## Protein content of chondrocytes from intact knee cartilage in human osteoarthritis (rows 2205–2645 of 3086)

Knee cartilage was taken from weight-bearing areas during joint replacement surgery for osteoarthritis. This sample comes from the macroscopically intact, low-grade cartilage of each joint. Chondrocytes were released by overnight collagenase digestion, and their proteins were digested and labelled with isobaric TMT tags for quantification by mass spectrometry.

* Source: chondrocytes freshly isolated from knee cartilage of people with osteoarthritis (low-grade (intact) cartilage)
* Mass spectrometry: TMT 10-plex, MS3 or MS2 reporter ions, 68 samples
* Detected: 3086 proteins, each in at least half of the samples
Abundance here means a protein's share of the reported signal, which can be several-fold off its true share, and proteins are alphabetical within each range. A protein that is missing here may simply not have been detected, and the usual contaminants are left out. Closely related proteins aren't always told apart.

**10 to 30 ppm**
* AACS Acetoacetyl-CoA synthetase
* ABCF1 ATP-binding cassette sub-family F member 1
* ABRAXAS2 BRISC complex subunit Abraxas 2
* ACAD8 Isobutyryl-CoA dehydrogenase, mitochondrial
* ACAD9 Complex I assembly factor ACAD9, mitochondrial
* ACADS Short-chain specific acyl-CoA dehydrogenase, mitochondrial
* ACADSB Short/branched chain specific acyl-CoA dehydrogenase, mitochondrial
* ACOT13 Acyl-coenzyme A thioesterase 13
* ACSL3 Fatty acid CoA ligase Acsl3
* ACTR10 Actin-related protein 10
* ACTR3B Actin-related protein 3B
* ACYP1 Acylphosphatase-1
* ADAMTS1 A disintegrin and metalloproteinase with thrombospondin motifs 1
* ADIPOQ Adiponectin
* AEBP1 Adipocyte enhancer-binding protein 1
* AFG2A ATPase family gene 2 protein homolog A
* AGA N(4)-(beta-N-acetylglucosaminyl)-L-asparaginase
* AIDA Axin interactor, dorsalization-associated protein
* AKR1C2 Aldo-keto reductase family 1 member C2
* AKR1C3 Aldo-keto reductase family 1 member C3
* ALDH1L2 Mitochondrial 10-formyltetrahydrofolate dehydrogenase
* AMOTL2 Angiomotin-like protein 2
* ANKH Mineralization regulator ANKH
* ANKRD28 Serine/threonine-protein phosphatase 6 regulatory ankyrin repeat subunit A
* AOX1 Aldehyde oxidase
* AP1S2 AP-1 complex subunit sigma-2
* AP3D1 AP-3 complex subunit delta-1
* AP3S1 AP-3 complex subunit sigma-1
* APOL2 Apolipoprotein L2
* APOO MICOS complex subunit MIC26
* APOOL MICOS complex subunit MIC27
* ARF6 ADP-ribosylation factor 6
* ARFGAP2 ADP-ribosylation factor GTPase-activating protein 2
* ARL2BP ADP-ribosylation factor-like protein 2-binding protein
* ARL6 ADP-ribosylation factor-like protein 6
* ARL8B ADP-ribosylation factor-like protein 8B
* ARMC10 Armadillo repeat-containing protein 10
* ARMCX1 Armadillo repeat-containing X-linked protein 1
* ARRB1 Beta-arrestin-1
* ARSB Arylsulfatase B
* ATP6V1F V-type proton ATPase subunit F
* ATXN10 Ataxin-10
* AVEN Cell death regulator Aven
* BAG5 BAG family molecular chaperone regulator 5
* BAG6 Large proline-rich protein BAG6
* BCAT2 Branched-chain-amino-acid aminotransferase, mitochondrial
* BCL10 B-cell lymphoma/leukemia 10
* BOLA2 BolA-like protein 2
* BUD31 Protein BUD31 homolog
* C1QA Complement C1q subcomponent subunit A
* C4BPA C4b-binding protein alpha chain
* CA9 Carbonic anhydrase 9
* CBX1 Chromobox protein homolog 1
* CCDC43 Coiled-coil domain-containing protein 43
* CCDC86 Coiled-coil domain-containing protein 86
* CCN5 CCN family member 5
* CCN6 Cellular communication network factor 6
* CCS Copper chaperone for superoxide dismutase
* CD63 CD63 antigen
* CDC42EP4 Cdc42 effector protein 4
* CDK2 Cyclin-dependent kinase 2
* CDK4 Cyclin-dependent kinase 4
* CDKN2AIP CDKN2A-interacting protein
* CEBPD CCAAT/enhancer-binding protein delta
* CEMIP2 Cell surface hyaluronidase CEMIP2
* CHADL Chondroadherin-like protein
* CHMP4A Charged multivesicular body protein 4a
* CHMP6 Charged multivesicular body protein 6
* CHORDC1 Cysteine and histidine-rich domain-containing protein 1
* CHP1 Calcineurin B homologous protein 1
* CHRDL2 Chordin-like protein 2
* CHST3 Carbohydrate sulfotransferase 3
* CHTOP Chromatin target of PRMT1 protein
* CISD1 CDGSH iron-sulfur domain-containing protein 1
* CISD2 CDGSH iron-sulfur domain-containing protein 2
* CLEC3A C-type lectin domain family 3 member A
* CLIC3 Chloride intracellular channel protein 3
* COG7 Conserved oligomeric Golgi complex subunit 7
* COG8 Conserved oligomeric Golgi complex subunit 8
* COL11A1 Collagen alpha-1(XI) chain
* COL4A2 Collagen alpha-2(IV) chain
* COMMD10 COMM domain-containing protein 10
* COMMD4 COMM domain-containing protein 4
* COMMD6 COMM domain-containing protein 6
* COMMD8 COMM domain-containing protein 8
* COPG2 Coatomer subunit gamma-2
* CPB2 Carboxypeptidase B2
* CPOX Oxygen-dependent coproporphyrinogen-III oxidase, mitochondrial
* CSNK1A1 Casein kinase I isoform alpha
* CSTF3 Cleavage stimulation factor subunit 3
* CTBP2 C-terminal-binding protein 2
* CTCF Transcriptional repressor CTCF
* CTPS1 CTP synthase 1
* CTPS2 CTP synthase 2
* CUL4A Cullin-4A
* CYB5B Cytochrome b5 type B
* CYGB Cytoglobin
* DBT Lipoamide acyltransferase component of branched-chain alpha-keto acid dehydrogenase complex, mitochondrial
* DCAF7 DDB1- and CUL4-associated factor 7
* DCTN5 Dynactin subunit 5
* DDI2 Protein DDI1 homolog 2
* DDRGK1 DDRGK domain-containing protein 1
* DHRS4 Dehydrogenase/reductase SDR family member 4
* DHX30 ATP-dependent RNA helicase DHX30
* DIP2B Disco-interacting protein 2 homolog B
* DNAAF10 Dynein axonemal assembly factor 10
* DNAJC1 DnaJ homolog subfamily C member 1
* DOCK7 Dedicator of cytokinesis protein 7
* DOK1 Docking protein 1
* DPF2 Zinc finger protein ubi-d4
* DPM1 Dolichol-phosphate mannosyltransferase subunit 1
* DR1 Protein Dr1
* DTNBP1 Dysbindin
* DYNLT3 Dynein light chain Tctex-type 3
* EBNA1BP2 Probable rRNA-processing protein EBP2
* EFHD1 EF-hand domain-containing protein D1
* EGLN1 Egl nine homolog 1
* EIF2B2 Translation initiation factor eIF2B subunit beta
* EIF2D Eukaryotic translation initiation factor 2D
* EIF3A Eukaryotic translation initiation factor 3 subunit A
* EIF4G3 Eukaryotic translation initiation factor 4 gamma 3
* ELF1 ETS-related transcription factor Elf-1
* EMC8 ER membrane protein complex subunit 8
* ENO3 Beta-enolase
* EPB41L3 Band 4.1-like protein 3
* EPDR1 Mammalian ependymin-related protein 1
* EPHX1 Epoxide hydrolase 1
* EPN2 Epsin-2
* ERAP1 Endoplasmic reticulum aminopeptidase 1
* ERI3 ERI1 exoribonuclease 3
* EXOC5 Exocyst complex component 5
* EXOC8 Exocyst complex component 8
* FAF1 FAS-associated factor 1
* FAHD2B Oxaloacetate tautomerase FAHD2B, mitochondrial
* FAM107B Protein FAM107B
* FAM120C Constitutive coactivator of PPAR-gamma-like protein 2
* FGGY FGGY carbohydrate kinase domain-containing protein
* FHIP2A FHF complex subunit HOOK interacting protein 2A
* FHL2 Four and a half LIM domains protein 2
* FIP1L1 Pre-mRNA 3'-end-processing factor FIP1
* FKBP14 Peptidyl-prolyl cis-trans isomerase FKBP14
* FKBP15 FK506-binding protein 15
* FOS Protein c-Fos
* FOXK1 Forkhead box protein K1
* FRZB Secreted frizzled-related protein 3
* FUCA2 Plasma alpha-L-fucosidase
* FXR2 RNA-binding protein FXR2
* FYCO1 FYVE and coiled-coil domain-containing protein 1
* GAK Cyclin-G-associated kinase
* GALNT1 Polypeptide N-acetylgalactosaminyltransferase 1
* GALNT16 Polypeptide N-acetylgalactosaminyltransferase 16
* GALNT5 Polypeptide N-acetylgalactosaminyltransferase 5
* GAPVD1 GTPase-activating protein and VPS9 domain-containing protein 1
* GATAD2A Transcriptional repressor p66-alpha
* GCDH Glutaryl-CoA dehydrogenase, mitochondrial
* GCLC Glutamate--cysteine ligase catalytic subunit
* GGA1 ADP-ribosylation factor-binding protein GGA1
* GID8 Glucose-induced degradation protein 8 homolog
* GNPNAT1 Glucosamine 6-phosphate N-acetyltransferase
* GOLGA5 Golgin subfamily A member 5
* GPKOW G-patch domain and KOW motifs-containing protein
* GPX8 Probable glutathione peroxidase 8
* GSDMD Gasdermin-D
* GSK3A Glycogen synthase kinase-3 alpha
* GSK3B Glycogen synthase kinase-3 beta
* GSTZ1 Maleylacetoacetate isomerase
* GTF2A1 Transcription initiation factor IIA subunit 1
* GYG1 Glycogenin-1
* H3C1 Histone H3.1
* HAT1 Histone acetyltransferase type B catalytic subunit
* HLA-C HLA class I histocompatibility antigen, C alpha chain
* HMGCS1 Hydroxymethylglutaryl-CoA synthase, cytoplasmic
* HMGN2 Non-histone chromosomal protein HMG-17
* HRG Histidine-rich glycoprotein
* HSPA6 Heat shock 70 kDa protein 6
* HSPB8 Heat shock protein beta-8
* IDI1 Isopentenyl-diphosphate Delta-isomerase 1
* IFT172 Intraflagellar transport protein 172 homolog
* IGF2R Cation-independent mannose-6-phosphate receptor
* IKBKG NF-kappa-B essential modulator
* IMPACT Protein IMPACT
* INPP1 Inositol polyphosphate 1-phosphatase
* IRF2BP1 Interferon regulatory factor 2-binding protein 1
* IRF2BP2 Interferon regulatory factor 2-binding protein 2
* IRF2BPL Probable E3 ubiquitin-protein ligase IRF2BPL
* ISOC2 Isochorismatase domain-containing protein 2
* KBTBD11 Kelch repeat and BTB domain-containing protein 11
* KIF2A Kinesin-like protein KIF2A
* KLC4 Kinesin light chain 4
* KLF4 Krueppel-like factor 4
* LACTB2 Endoribonuclease LACTB2
* LAMA5 Laminin subunit alpha-5
* LAMP1 Lysosome-associated membrane glycoprotein 1
* LAMTOR2 Ragulator complex protein LAMTOR2
* LANCL2 LanC-like protein 2
* LARP4B La-related protein 4B
* LETM1 Mitochondrial proton/calcium exchanger protein
* LIG3 DNA ligase 3
* LNPEP Leucyl-cystinyl aminopeptidase
* LRBA Lipopolysaccharide-responsive and beige-like anchor protein
* LSM12 Protein LSM12
* LTBP3 Latent-transforming growth factor beta-binding protein 3
* LUZP1 Leucine zipper protein 1
* LYPLAL1 Lysophospholipase-like protein 1
* MAFF Transcription factor MafF
* MAFK Transcription factor MafK
* MAN2B1 Lysosomal alpha-mannosidase
* MAN2B2 Epididymis-specific alpha-mannosidase
* MAP1A Microtubule-associated protein 1A
* MAP2K2 Dual specificity mitogen-activated protein kinase kinase 2
* MAP2K3 Dual specificity mitogen-activated protein kinase kinase 3
* MAP2K4 Dual specificity mitogen-activated protein kinase kinase 4
* MAP4K5 Mitogen-activated protein kinase kinase kinase kinase 5
* MARK2 Serine/threonine-protein kinase MARK2
* MAVS Mitochondrial antiviral-signaling protein
* MBD1 Methyl-CpG-binding domain protein 1
* MBD2 Methyl-CpG-binding domain protein 2
* MCEE Methylmalonyl-CoA epimerase, mitochondrial
* MDP1 Magnesium-dependent phosphatase 1
* ME2 NAD-dependent malic enzyme, mitochondrial
* MEF2D Myocyte-specific enhancer factor 2D
* METTL26 Methyltransferase-like 26
* METTL3 N(6)-adenosine-methyltransferase catalytic subunit METTL3
* MGMT Methylated-DNA--protein-cysteine methyltransferase
* MIA3 Transport and Golgi organization protein 1 homolog
* MIX23 Protein MIX23
* MKRN2 E3 ubiquitin-protein ligase makorin-2
* MMAB Corrinoid adenosyltransferase MMAB
* MMUT Methylmalonyl-CoA mutase, mitochondrial
* MRTO4 mRNA turnover protein 4 homolog
* MSRA Mitochondrial peptide methionine sulfoxide reductase
* MTMR12 Myotubularin-related protein 12
* MTMR2 Phosphatidylinositol-3,5-bisphosphate 3-phosphatase MTMR2
* MTX2 Metaxin-2
* MVB12A Multivesicular body subunit 12A
* MYO9B Unconventional myosin-IXb
* NADK2 NAD kinase 2, mitochondrial
* NBAS NBAS subunit of NRZ tethering complex
* NDUFA13 NADH dehydrogenase [ubiquinone] 1 alpha subcomplex subunit 13
* NDUFA2 NADH dehydrogenase [ubiquinone] 1 alpha subcomplex subunit 2
* NDUFA4L2 NADH dehydrogenase [ubiquinone] 1 alpha subcomplex subunit 4-like 2
* NDUFA8 NADH dehydrogenase [ubiquinone] 1 alpha subcomplex subunit 8
* NDUFB4 NADH dehydrogenase [ubiquinone] 1 beta subcomplex subunit 4
* NDUFB9 NADH dehydrogenase [ubiquinone] 1 beta subcomplex subunit 9
* NDUFS2 NADH dehydrogenase [ubiquinone] iron-sulfur protein 2, mitochondrial
* NDUFS3 NADH dehydrogenase [ubiquinone] iron-sulfur protein 3, mitochondrial
* NDUFS6 NADH dehydrogenase [ubiquinone] iron-sulfur protein 6, mitochondrial
* NDUFS7 NADH dehydrogenase [ubiquinone] iron-sulfur protein 7, mitochondrial
* NDUFS8 NADH dehydrogenase [ubiquinone] iron-sulfur protein 8, mitochondrial
* NDUFV1 NADH dehydrogenase [ubiquinone] flavoprotein 1, mitochondrial
* NELFB Negative elongation factor B
* NEMF Ribosome quality control complex subunit NEMF
* NHERF2 Na(+)/H(+) exchange regulatory cofactor NHE-RF2
* NIFK MKI67 FHA domain-interacting nucleolar phosphoprotein
* NIPSNAP3A Protein NipSnap homolog 3A
* NME3 Nucleoside diphosphate kinase 3
* NOP2 28S rRNA (cytosine(4447)-C(5))-methyltransferase
* NPEPL1 Probable aminopeptidase NPEPL1
* NUDCD1 NudC domain-containing protein 1
* NUDCD3 NudC domain-containing protein 3
* NUDT4 Diphosphoinositol polyphosphate phosphohydrolase 2
* NUP107 Nuclear pore complex protein Nup107
* NUP205 Nuclear pore complex protein Nup205
* NUP35 Nucleoporin NUP35
* NUP43 Nucleoporin Nup43
* NUP58 Nucleoporin p58/p45
* NUP88 Nuclear pore complex protein Nup88
* OARD1 ADP-ribose glycohydrolase OARD1
* ODR4 Protein odr-4 homolog
* OMD Osteomodulin
* OPLAH 5-oxoprolinase
* OSBPL10 Oxysterol-binding protein-related protein 10
* OSGEP tRNA N6-adenosine threonylcarbamoyltransferase
* OVCA2 Esterase OVCA2
* OXR1 Oxidation resistance protein 1
* PAPOLA Poly(A) polymerase alpha
* PCCB Propionyl-CoA carboxylase beta chain, mitochondrial
* PCOLCE Procollagen C-endopeptidase enhancer 1
* PDCL3 Phosducin-like protein 3
* PDE6D Retinal rod rhodopsin-sensitive cGMP 3',5'-cyclic phosphodiesterase subunit delta
* PDHX Pyruvate dehydrogenase protein X component, mitochondrial
* PEX19 Peroxisomal biogenesis factor 19
* PGAM2 Phosphoglycerate mutase 2
* PGP Glycerol-3-phosphate phosphatase
* PHKA1 Phosphorylase b kinase regulatory subunit alpha, skeletal muscle isoform
* PHKG2 Phosphorylase b kinase gamma catalytic chain, liver/testis isoform
* PID1 PTB-containing, cubilin and LRP1-interacting protein
* PIP4K2A Phosphatidylinositol 5-phosphate 4-kinase type-2 alpha
* PLCG2 1-phosphatidylinositol 4,5-bisphosphate phosphodiesterase gamma-2
* PLRG1 Pleiotropic regulator 1
* PLXNB2 Plexin-B2
* PMPCB Mitochondrial-processing peptidase subunit beta
* PNPT1 Polyribonucleotide nucleotidyltransferase 1, mitochondrial
* POLR2C DNA-directed RNA polymerase II subunit RPB3
* POLR2D DNA-directed RNA polymerase II subunit RPB4
* POLR2E DNA-directed RNA polymerases I, II, and III subunit RPABC1
* POLR2H DNA-directed RNA polymerases I, II, and III subunit RPABC3
* POLR2M DNA-directed RNA polymerase II subunit GRINL1A
* PPFIA1 Liprin-alpha-1
* PPID Peptidyl-prolyl cis-trans isomerase D
* PPIP5K2 Inositol hexakisphosphate and diphosphoinositol-pentakisphosphate kinase 2
* PPP1R12C Protein phosphatase 1 regulatory subunit 12C
* PPP1R13L RelA-associated inhibitor
* PPP1R21 Protein phosphatase 1 regulatory subunit 21
* PPP1R9B Neurabin-2
* PPWD1 Peptidylprolyl isomerase domain and WD repeat-containing protein 1
* PQBP1 Polyglutamine-binding protein 1
* PRCC Proline-rich protein PRCC
* PRCP Lysosomal Pro-X carboxypeptidase
* PRKD1 Serine/threonine-protein kinase D1
* PRRC2A Protein PRRC2A
* PRUNE1 Exopolyphosphatase PRUNE1
* PSMB9 Proteasome subunit beta type-9
* PTPRE Receptor-type tyrosine-protein phosphatase epsilon
* Q6ZSR9 Uncharacterized protein FLJ45252
* QTRT1 Queuine tRNA-ribosyltransferase catalytic subunit 1
* RAB13 Ras-related protein Rab-13
* RAB18 Ras-related protein Rab-18
* RAB3GAP2 Rab3 GTPase-activating protein non-catalytic subunit
* RAB5C Ras-related protein Rab-5C
* RABEP2 Rab GTPase-binding effector protein 2
* RABL3 Rab-like protein 3
* RAVER1 Ribonucleoprotein PTB-binding 1
* RBM10 RNA-binding protein 10
* RDH11 Retinol dehydrogenase 11
* RERG Ras-related and estrogen-regulated growth inhibitor
* RGS3 Regulator of G-protein signaling 3
* RING1 E3 ubiquitin-protein ligase RING1
* RIPK2 Receptor-interacting serine/threonine-protein kinase 2
* RMDN3 Regulator of microtubule dynamics protein 3
* RNF114 E3 ubiquitin-protein ligase RNF114
* ROCK1 Rho-associated protein kinase 1
* RRAS Ras-related protein R-Ras
* RRS1 Ribosome biogenesis regulatory protein homolog
* RSPO2 R-spondin-2
* RTKN Rhotekin
* RUSF1 RUS family member 1
* RWDD4 RWD domain-containing protein 4
* S100A3 Protein S100-A3
* S100A8 Protein S100-A8
* SACM1L Phosphatidylinositol-3-phosphatase SAC1
* SAFB Scaffold attachment factor B1
* SAR1B Small COPII coat GTPase SAR1B
* SARM1 NAD(+) hydrolase SARM1
* SCARB2 Lysosome membrane protein 2
* SDF2L1 Stromal cell-derived factor 2-like protein 1
* SDK2 Protein sidekick-2
* SDR39U1 Epimerase family protein SDR39U1
* SEC16A Protein transport protein Sec16A
* SEC24A Protein transport protein Sec24A
* SEC61B Protein transport protein Sec61 subunit beta
* SEC63 Translocation protein SEC63 homolog
* SETD3 Actin-histidine N-methyltransferase
* SF3B5 Splicing factor 3B subunit 5
* SFN 14-3-3 protein sigma
* SFRP1 Secreted frizzled-related protein 1
* SH3GLB2 Endophilin-B2
* SHFL Shiftless antiviral inhibitor of ribosomal frameshifting protein
* SIAE Sialate O-acetylesterase
* SIN3A Paired amphipathic helix protein Sin3a
* SLC25A1 Tricarboxylate transport protein, mitochondrial
* SLC25A11 Mitochondrial 2-oxoglutarate/malate carrier protein
* SLC39A7 Zinc transporter SLC39A7
* SMAD3 Mothers against decapentaplegic homolog 3
* SMAD4 Mothers against decapentaplegic homolog 4
* SMARCA1 SWI/SNF-related matrix-associated actin-dependent regulator of chromatin subfamily A member 1
* SMARCA5 SWI/SNF-related matrix-associated actin-dependent regulator of chromatin subfamily A member 5
* SMARCD2 SWI/SNF-related matrix-associated actin-dependent regulator of chromatin subfamily D member 2
* SMARCE1 SWI/SNF-related matrix-associated actin-dependent regulator of chromatin subfamily E member 1
* SMCHD1 Structural maintenance of chromosomes flexible hinge domain-containing protein 1
* SMOC2 SPARC-related modular calcium-binding protein 2
* SNAPIN SNARE-associated protein Snapin
* SNX17 Sorting nexin-17
* SNX18 Sorting nexin-18
* SNX33 Sorting nexin-33
* SNX7 Sorting nexin-7
* SORD Sorbitol dehydrogenase
* SOX9 Transcription factor SOX-9
* SPRYD4 SPRY domain-containing protein 4
* SRGAP2 SLIT-ROBO Rho GTPase-activating protein 2
* SRRT Serrate RNA effector molecule homolog
* SSR3 Translocon-associated protein subunit gamma
* STAG2 Cohesin subunit SA-2
* STAT5B Signal transducer and activator of transcription 5B
* STAT6 Signal transducer and activator of transcription 6
* STIM1 Stromal interaction molecule 1
* STK3 Serine/threonine-protein kinase 3
* STX7 Syntaxin-7
* SUN1 SUN domain-containing protein 1
* TANGO2 Transport and Golgi organization protein 2 homolog
* TAX1BP3 Tax1-binding protein 3
* TBC1D13 TBC1 domain family member 13
* TBC1D15 TBC1 domain family member 15
* TBCD Tubulin-specific chaperone D
* TGFB1 Transforming growth factor beta-1 proprotein
* THTPA Thiamine-triphosphatase
* TIMM44 Mitochondrial import inner membrane translocase subunit TIM44
* TIMM50 Mitochondrial import inner membrane translocase subunit TIM50
* TIMP2 Metalloproteinase inhibitor 2
* TJAP1 Tight junction-associated protein 1
* TJP1 Tight junction protein 1
* TMA16 Translation machinery-associated protein 16
* TMED5 Transmembrane emp24 domain-containing protein 5
* TMEM126A Transmembrane protein 126A
* TMEM214 Transmembrane protein 214
* TMLHE Trimethyllysine dioxygenase, mitochondrial
* TNFAIP2 Tumor necrosis factor alpha-induced protein 2
* TNPO2 Transportin-2
* TNPO3 Transportin-3
* TRAPPC3 Trafficking protein particle complex subunit 3
* TRIP11 Thyroid receptor-interacting protein 11
* TSPO Translocator protein
* TSPYL5 Testis-specific Y-encoded-like protein 5
* TSSC4 U5 small nuclear ribonucleoprotein TSSC4
* TST Thiosulfate sulfurtransferase
* UAP1L1 UDP-N-acetylhexosamine pyrophosphorylase-like protein 1
* UBAP2 Ubiquitin-associated protein 2
* UBE2E3 Ubiquitin-conjugating enzyme E2 E3
* UBL4A Ubiquitin-like protein 4A
* UNC119B Protein unc-119 homolog B
* USP39 Ubiquitin carboxyl-terminal hydrolase 39
* USP9X Ubiquitin carboxyl-terminal hydrolase 9X
* VPS11 Vacuolar protein sorting-associated protein 11 homolog
* VPS16 Vacuolar protein sorting-associated protein 16 homolog
* VPS18 Vacuolar protein sorting-associated protein 18 homolog
* VPS26C Vacuolar protein sorting-associated protein 26C
* VPS35L VPS35 endosomal protein-sorting factor-like
* VPS37A Vacuolar protein sorting-associated protein 37A
* WDR13 WD repeat-containing protein 13
* WDR18 WD repeat-containing protein 18
* WDR91 WD repeat-containing protein 91
* WIPF1 WAS/WASL-interacting protein family member 1
* WIPF2 WAS/WASL-interacting protein family member 2
* WIPI2 WD repeat domain phosphoinositide-interacting protein 2
* WNK1 Serine/threonine-protein kinase WNK1
* XRCC1 DNA repair protein XRCC1
* XRN2 5'-3' exoribonuclease 2
* ZC3H14 Zinc finger CCCH domain-containing protein 14
* ZMAT2 Zinc finger matrin-type protein 2
* ZNF622 Cytoplasmic 60S subunit biogenesis factor ZNF622
* ZNRD2 Protein ZNRD2